## fliD – B-type flagellar hook-associated protein 2 in Pseudomonas aeruginosa [Q9K3C5]

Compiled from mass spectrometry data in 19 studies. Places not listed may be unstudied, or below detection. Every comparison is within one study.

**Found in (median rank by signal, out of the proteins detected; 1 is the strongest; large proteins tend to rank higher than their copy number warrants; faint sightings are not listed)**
- cultured cells (Pseudomonas aeruginosa with Pseudomonas phage phiKZ); rank 710 of 3300 (1 study)
- cultured cells; rank 780 of 2800 (13 studies, middle half 600 to 860)
- pellicle biofilm; rank 790 of 1800 (1 study)

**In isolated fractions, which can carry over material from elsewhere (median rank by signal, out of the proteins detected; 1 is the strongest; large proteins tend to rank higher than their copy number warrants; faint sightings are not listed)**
- cultured cells, culture medium; rank 4 of 440 (3 studies, 2 to 5)
- cultured cells, extracellular vesicles; rank 100 of 1200 (1 study)
- cultured cells, membranes; rank 560 of 3600 (1 study)

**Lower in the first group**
- Pseudomonas aeruginosa clinical isolate LESB58 grown in cation-adjusted Mueller-Hinton broth; hydrogen peroxide (2 h) vs untreated 2 h control: 1.6-fold (n=4)
- Pseudomonas aeruginosa clinical isolate LESB58 grown in cation-adjusted Mueller-Hinton broth; carbenicillin (4 h) vs untreated 4 h control: 1.9-fold (n=4)
- extracellular proteins from Pseudomonas aeruginosa PA14 cultures in minimal medium; analog C01 vs 3O-C12-HSL: 2.1-fold (n=6)
- Pseudomonas aeruginosa PAO1 cells grown in LB; 60 min vs 0 min after spectinomycin, in wild type: 2.1-fold (n=3)